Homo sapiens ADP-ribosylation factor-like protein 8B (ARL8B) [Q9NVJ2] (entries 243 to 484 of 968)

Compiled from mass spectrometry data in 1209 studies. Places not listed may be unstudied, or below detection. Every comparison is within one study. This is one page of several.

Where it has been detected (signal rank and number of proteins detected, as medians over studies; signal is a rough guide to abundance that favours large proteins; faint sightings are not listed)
aortic valve: no. 970 of 3800 (1 study)
skull: no. 1000 of 4200 (2 studies, 760 to 1300)
patient-derived glioblastoma cells: no. 1000 of 4100 (1 study)
exocrine pancreas: no. 1200 of 5800 (2 studies, 1100 to 1300)
frontal cortex: no. 990 of 3900 (4 studies, 820 to 2100)
HEK293 Flp-In cells: no. 1500 of 8400 (1 study)
KG-1 cells: no. 1200 of 6000 (1 study)
Huh7 cells (Homo sapiens with SARS coronavirus): no. 1300 of 6500 (1 study)
BT-20 cells: no. 1200 of 6000 (2 studies, 890 to 1600)
cultured cancer cells: no. 1500 of 8300 (1 study)
A375R cells: no. 1200 of 5600 (1 study)
monocytes (Homo sapiens with Zika virus): no. 860 of 2800 (1 study)
iPSC-derived cardiac cells: no. 1300 of 6800 (1 study)
iPSC-derived endothelial cells: no. 1300 of 6700 (1 study)
fibroblasts (Homo sapiens with Murine respirovirus): no. 1400 of 7300 (1 study)
muscle-tendon tissue: no. 890 of 3000 (1 study)
MCF10A cells: no. 1300 of 6300 (7 studies, 400 to 3000)
OVCAR-8 cells: no. 1300 of 6300 (2 studies, 1000 to 1500)
brain microvascular endothelial cells: no. 1100 of 4900 (5 studies, 1100 to 3100)
platelets: no. 970 of 3500 (5 studies, 420 to 2300)
LNCaP cells: no. 1300 of 6000 (7 studies, 760 to 3300)
NCI-H660 cells: no. 1600 of 9500 (1 study)
RPMI-8226 cells: no. 1300 of 6200 (2 studies, 990 to 1600)
craniopharyngioma: no. 990 of 3600 (1 study)
RD cells: no. 1500 of 7700 (2 studies, 720 to 2200)
HK-2 cells: no. 1100 of 4600 (2 studies, 780 to 1500)
H441 cells: no. 1400 of 7600 (3 studies, 520 to 1500)
Huh-7 Lunet cells: no. 870 of 2700 (1 study)
Ewing sarcoma xenograft tumors (Homo sapiens with Mus musculus): no. 1200 of 5600 (1 study)
SW620 cells: no. 1400 of 6700 (4 studies, 1100 to 1600)
NCI-H1975 cells: no. 920 of 3000 (1 study)
LN-18 cells: no. 800 of 2300 (1 study)
HL-60 cells: no. 1200 of 5400 (3 studies, 730 to 3000)
SET-2 cells: no. 1300 of 5900 (1 study)
intracellular in epithelial cells (Pseudomonas aeruginosa with Homo sapiens): no. 1100 of 4200 (1 study)
MM.1S cells: no. 1300 of 5600 (8 studies, middle half 750 to 1700)
VCaP cells: no. 1300 of 6300 (2 studies, 590 to 2100)
IGROV1 cells: no. 1200 of 5200 (1 study)
UT-7 cells: no. 1300 of 5900 (1 study)
WI-38 cells: no. 860 of 2500 (1 study)
SD-1 cells: no. 1300 of 5700 (1 study)
HMEC-1 cells: no. 990 of 3300 (1 study)
HEL92.1.7 cells: no. 1300 of 5800 (1 study)
synovial fibroblasts: no. 1300 of 6000 (1 study)
prostate: no. 880 of 2500 (3 studies, 840 to 1300)
BPH1 cells: no. 690 of 1600 (1 study)
sonicate fluid: no. 920 of 2700 (1 study)
foreskin fibroblasts: no. 1100 of 3900 (2 studies, 840 to 1400)
umbilical vein endothelial cells: no. 1300 of 5400 (5 studies, 960 to 1300)
luminal progenitor cells: no. 1300 of 5800 (1 study)
Hs 578T cells: no. 1300 of 5600 (2 studies, 1000 to 1600)
colorectal tumor: no. 1300 of 5100 (4 studies, 640 to 1300)
cytotrophoblast progenitor cells: no. 950 of 2900 (1 study)
medulloblastoma: no. 1600 of 7700 (2 studies, 1300 to 1800)
dermal fibroblasts: no. 1300 of 5700 (9 studies, middle half 530 to 1800)
U937 cells: no. 1300 of 5400 (6 studies, 720 to 3400)
T24 cells: no. 1600 of 7700 (2 studies, 570 to 2600)
differentiated neurons: no. 1000 of 3200 (1 study)
HUVEC: no. 1600 of 7500 (4 studies, 810 to 2400)
MEG-01 cells: no. 1500 of 7300 (2 studies, 1500 to 1600)
A549 cells: no. 1500 of 6500 (23 studies, middle half 990 to 2100)
HEK293 cells: no. 1400 of 6400 (35 studies, middle half 1000 to 2000)
iris: no. 950 of 2800 (1 study)
limbal epithelial stem cells: no. 1200 of 4100 (1 study)
U251 cells: no. 1400 of 5700 (2 studies, 1200 to 1500)
lung tumor: no. 1200 of 4100 (4 studies, 980 to 2200)
ABC-1 cells: no. 1000 of 3300 (1 study)
heart: no. 1200 of 4200 (3 studies, 1000 to 1700)
SK-N-SH cells: no. 1000 of 3300 (1 study)
293T cells: no. 1300 of 5400 (2 studies, 790 to 1900)
D283 Med cells: no. 1800 of 9600 (1 study)
colorectal adenoma: no. 1300 of 5200 (2 studies, 1300 to 1400)
low-grade serous ovarian carcinoma cell lines: no. 1300 of 5500 (1 study)
liver spheroids: no. 1100 of 3700 (2 studies, 890 to 1300)
fibroblasts (Homo sapiens with human cytomegalovirus): no. 1500 of 6600 (1 study)
T47D cells: no. 1100 of 3800 (7 studies, 590 to 4300)
mobilized peripheral blood CD34+ cells: no. 1700 of 8300 (1 study)
NCI-H838 cells: no. 1000 of 3100 (1 study)
CD34+ bone marrow cells: no. 1200 of 4100 (1 study)
OPM-2 cells: no. 1700 of 8100 (1 study)
gastric tumor stroma: no. 730 of 1500 (1 study)
neutrophils: no. 1000 of 3100 (4 studies, 370 to 1400)
BJ fibroblasts: no. 920 of 2500 (1 study)
prostate cancer organoids: no. 1600 of 7100 (1 study)
breast: no. 1400 of 5900 (3 studies, 1200 to 1800)
SW480 cells: no. 1500 of 6700 (8 studies, middle half 1100 to 1700)
dermis: no. 930 of 2500 (2 studies, 840 to 1000)
OVSAHO cells: no. 1300 of 5000 (1 study)
iPSC-derived retinal pigment epithelium: no. 1600 of 7600 (1 study)
MCF7 cells: no. 1300 of 4800 (26 studies, middle half 820 to 1700)
gastric tumor tissue immune cells: no. 760 of 1600 (1 study)
NCI-H1568 cells: no. 1600 of 7200 (1 study)
left ventricle myocardium: no. 980 of 2700 (2 studies, 870 to 1100)
A549 cells (Homo sapiens with Human adenovirus C serotype 5): no. 1400 of 5600 (1 study)
blood platelets: no. 830 of 1900 (3 studies, 800 to 1300)
NALM-6 cells: no. 1700 of 8100 (1 study)
lung adenocarcinoma cells: no. 1600 of 7100 (2 studies, 1000 to 2100)
Huh1 cells: no. 1400 of 5900 (2 studies, 1200 to 1700)
fibroblasts: no. 1400 of 5700 (6 studies, 690 to 1500)
oral squamous cell carcinoma tissue: no. 790 of 1700 (1 study)
adipocytes: no. 1200 of 3700 (2 studies, 850 to 1500)
HFF cells infected with parasites (Toxoplasma gondii with Homo sapiens): no. 1200 of 4000 (1 study)
SW480 and SW620 cells: no. 1200 of 3700 (1 study)
intrahepatic cholangiocarcinoma cell lines: no. 990 of 2700 (1 study)
UMRC-2 cells: no. 950 of 2400 (1 study)
fibroblastic foci: no. 1000 of 2700 (1 study)
exocrine pancreas parenchyma: no. 960 of 2500 (1 study)
cardiac organoids: no. 1400 of 5200 (2 studies, 1000 to 1800)
lung: no. 1200 of 4000 (8 studies, middle half 910 to 1600)
22Rv1 cells: no. 1400 of 5200 (5 studies, 960 to 2500)
CD4+ T cells: no. 1700 of 7700 (3 studies, 1400 to 4700)
vertebra: no. 1500 of 5700 (1 study)
bone marrow stromal cells: no. 780 of 1600 (1 study)
Calu-3 cells: no. 1700 of 7400 (2 studies, 1400 to 2000)
RC-K8 cells: no. 1800 of 7800 (1 study)
chronic lymphocytic leukemia cells: no. 1200 of 3800 (3 studies, 960 to 1300)
A549-hACE2 cells: no. 1600 of 6700 (1 study)
T cells: no. 1200 of 3500 (6 studies, 1000 to 2300)
skeletal muscle fibers: no. 990 of 2400 (2 studies, 980 to 1000)
medulloblastoma tumor: no. 1800 of 8300 (1 study)
glioma stem cells: no. 1700 of 7000 (3 studies, 1100 to 2900)
uterine fluid: no. 990 of 2400 (1 study)
thrombus: no. 960 of 2300 (1 study)
MO3.13 cells: no. 1100 of 3200 (1 study)
midbrain organoids: no. 1600 of 6300 (1 study)
induced pluripotent stem cells: no. 1800 of 7700 (13 studies, middle half 1500 to 3100)
NCI-H1650 cells: no. 1200 of 3300 (1 study)
H4 cells: no. 1500 of 5100 (1 study)
pelvis bone marrow: no. 1500 of 5500 (1 study)
HAP1 cells: no. 1700 of 7100 (11 studies, middle half 1500 to 2600)
SK-MEL-239 cells: no. 1400 of 4700 (1 study)
meninges: no. 1100 of 2800 (2 studies, 580 to 1600)
HFFF-TERT fibroblasts: no. 1700 of 6900 (2 studies, 1400 to 2000)
cortical organoids: no. 1400 of 4900 (3 studies, 1300 to 2300)
HUVEC-CS cells: no. 1600 of 5900 (1 study)
SK-N-SH cells (Homo sapiens with West Nile virus): no. 1200 of 3200 (1 study)
HFFF-TERT fibroblasts (Homo sapiens with Vaccinia virus): no. 1700 of 6900 (2 studies, 1500 to 1900)
NBL-S cells: no. 1300 of 3900 (1 study)
HT-29 cells: no. 1900 of 8300 (4 studies, 1000 to 2100)
DU145 cells: no. 1600 of 6200 (2 studies, 1200 to 2100)
HCC1937 cells: no. 1300 of 4100 (1 study)
HepaRG cells: no. 980 of 2200 (3 studies, 940 to 1000)
ovary: no. 1200 of 3600 (2 studies, 1100 to 1400)
Flp-In 293 cells: no. 1800 of 7700 (1 study)
B cells: no. 1400 of 4400 (2 studies, 620 to 2200)
ovarian carcinoma: no. 1400 of 4400 (1 study)
JeKo-1 cells: no. 1600 of 5500 (1 study)
RPE1 cells: no. 1400 of 4600 (3 studies, 940 to 1400)
NLF cells: no. 1300 of 3600 (1 study)
HaCaT cells: no. 1800 of 7500 (4 studies, 520 to 3300)
Kasumi-1 cells: no. 1400 of 4500 (3 studies, 1000 to 2800)
hematopoietic stem cells: no. 1200 of 3500 (1 study)
iPSC-derived midbrain progenitor cells: no. 1700 of 6700 (1 study)
peripheral blood leukocytes: no. 1300 of 4100 (1 study)
ascending colon: no. 1000 of 2300 (1 study)
A549-hACE2 cells (Homo sapiens with Severe acute respiratory syndrome coronavirus 2): no. 1700 of 6700 (1 study)
placenta: no. 850 of 1600 (3 studies, 630 to 1100)
colon submucosa/wall: no. 1200 of 3000 (1 study)
SCC-25 cells: no. 1200 of 3300 (1 study)
Jurkat cells: no. 1700 of 6500 (13 studies, middle half 1500 to 2200)
lung alveoli: no. 880 of 1700 (1 study)
low-grade serous ovarian cancer cells: no. 1200 of 3400 (1 study)
lymphoblastoid cells: no. 1300 of 3600 (2 studies, 1100 to 1400)
blood: no. 1200 of 3400 (1 study)
patient-derived tumoroids: no. 1700 of 6600 (1 study)
MDA-MB-231 cells: no. 1500 of 4900 (29 studies, middle half 1200 to 2100)
imBMEP-A cells: no. 1300 of 3500 (1 study)
iPSC-derived myoblasts: no. 1600 of 5700 (1 study)
kidney organoids: no. 1300 of 3500 (1 study)
AsPC-1 cells: no. 1800 of 6700 (1 study)
MCF7-TR cells: no. 1200 of 3100 (1 study)
SK-OV-3 cells: no. 1500 of 4800 (3 studies, 700 to 1900)
C3A cells: no. 1300 of 3400 (1 study)
SK-N-BE(2) cells: no. 1900 of 7600 (1 study)
nasal epithelium ALI culture (Homo sapiens with Severe acute respiratory syndrome coronavirus 2): no. 1400 of 4300 (1 study)
lymph node: no. 980 of 2000 (1 study)
amygdala: no. 900 of 1700 (1 study)
heart left ventricle: no. 1400 of 4300 (4 studies, 920 to 3000)
RD cells (Homo sapiens with Enterovirus A71): no. 1100 of 2600 (1 study)
Calu-3 cells (Homo sapiens with Severe acute respiratory syndrome coronavirus 2): no. 1900 of 7400 (4 studies, 1600 to 2800)
Panc-1 cells: no. 1700 of 6200 (6 studies, 1200 to 2700)
monocytes: no. 1200 of 2900 (4 studies, 390 to 1600)
primary hepatocytes: no. 1500 of 4900 (3 studies, 960 to 1600)
AC16 cells: no. 1800 of 6500 (2 studies, 1200 to 2300)
endometrium: no. 1400 of 4000 (1 study)
CD8+ T cells: no. 1100 of 2600 (3 studies, 1100 to 1700)
cancer-associated fibroblasts: no. 1800 of 6700 (2 studies, 1200 to 2500)
ACHN cells: no. 1300 of 3400 (1 study)
GP2d cells: no. 1800 of 6200 (1 study)
nasal epithelium ALI culture: no. 1500 of 4300 (1 study)
glioblastoma cells: no. 1800 of 6400 (5 studies, 1200 to 5700)
A549 cells (Homo sapiens with Influenza B virus): no. 1600 of 5300 (1 study)
A375 cells: no. 1700 of 5900 (12 studies, middle half 1500 to 2900)
glioblastoma primary cells: no. 1300 of 3200 (1 study)
293T cells (Homo sapiens with Severe acute respiratory syndrome coronavirus 2): no. 2000 of 7600 (1 study)
NCH82 cells: no. 1200 of 2600 (1 study)
RH36 cells: no. 1500 of 4300 (1 study)
HPAF-II cells: no. 1600 of 4900 (1 study)
pleura: no. 1700 of 5500 (1 study)
thyroid: no. 1000 of 2100 (2 studies, 870 to 1200)
ECRF24 cells: no. 1300 of 3300 (1 study)
myotubes: no. 1400 of 3700 (2 studies, 560 to 2200)
HFFF-TERT fibroblasts (Homo sapiens with Human betaherpesvirus 5): no. 1900 of 7000 (2 studies, 1300 to 2500)
HEK293T cells: no. 1700 of 5800 (34 studies, middle half 1200 to 2400)
Huh7 cells (Homo sapiens with MERS coronavirus): no. 1900 of 6900 (1 study)
MDA-MB-436 cells: no. 930 of 1600 (1 study)
SK-BR-3 cells: no. 1700 of 5600 (3 studies, 590 to 3500)
jejunal enteroids: no. 1900 of 6700 (1 study)
colon mucosa: no. 1300 of 3300 (3 studies, 860 to 2100)
kidney cortex: no. 1800 of 6200 (1 study)
liver: no. 1600 of 4700 (19 studies, middle half 1200 to 2100)
astrocytes (Homo sapiens with Human immunodeficiency virus 1 with Severe acute respiratory syndrome coronavirus 2): no. 1700 of 5600 (1 study)
olfactory neuroepithelial cells: no. 1300 of 2900 (1 study)
SK-N-SH cells (Homo sapiens with Severe acute respiratory syndrome coronavirus 2): no. 1600 of 4600 (1 study)
transplanted colon organoids: no. 1600 of 4700 (1 study)
BE(2)-C cells: no. 1700 of 5400 (2 studies, 1400 to 2000)
glomerulus: no. 1000 of 1900 (3 studies, 900 to 1200)
HepG2 cells: no. 1900 of 6700 (17 studies, middle half 1200 to 2100)
U1 cells (Homo sapiens with Human immunodeficiency virus 1): no. 1900 of 6400 (1 study)
T-REx-293 cells: no. 2000 of 7100 (2 studies, 1600 to 2300)
Expi293F cells: no. 1400 of 3400 (1 study)
DAOY cells: no. 1800 of 5900 (2 studies, 1500 to 2200)
Caki-1 cells: no. 1200 of 2800 (2 studies, 1100 to 1400)
neural progenitor cells: no. 2000 of 7500 (2 studies, 1900 to 2200)
OE19 cells: no. 1300 of 3200 (1 study)
cerebral organoids: no. 1900 of 6100 (7 studies, 640 to 3300)
SK-N-SH cells (Homo sapiens with Japanese encephalitis virus): no. 1300 of 3200 (1 study)
appendix: no. 1100 of 2000 (1 study)
PC-3 and PC-3M cells: no. 1200 of 2600 (1 study)
colon goblet cells: no. 2000 of 6800 (1 study)
A549 cells (Homo sapiens with Influenza A virus): no. 2200 of 8600 (3 studies, 1200 to 3400)
UPMD2 cells: no. 1300 of 3200 (1 study)
Caco-2 cells: no. 1700 of 4900 (6 studies, 850 to 4500)
HT-1080 cells: no. 2200 of 8200 (3 studies, 1400 to 3700)
thymus: no. 1300 of 3100 (1 study)
astrocytes (Homo sapiens with Severe acute respiratory syndrome coronavirus 2): no. 1800 of 5600 (1 study)
A549-ACE2 cells (Homo sapiens with Severe acute respiratory syndrome coronavirus 2): no. 1800 of 5700 (3 studies, 600 to 3200)
diffuse intrinsic pontine glioma cells: no. 1400 of 3300 (1 study)
hepatocyte spheroids: no. 1400 of 3400 (2 studies, 1300 to 1500)
iPS cells: no. 1500 of 3800 (4 studies, 990 to 2100)
Panc 10.05 cells: no. 1800 of 5500 (1 study)
A549-ACE2 cells: no. 1800 of 5700 (3 studies, 630 to 3200)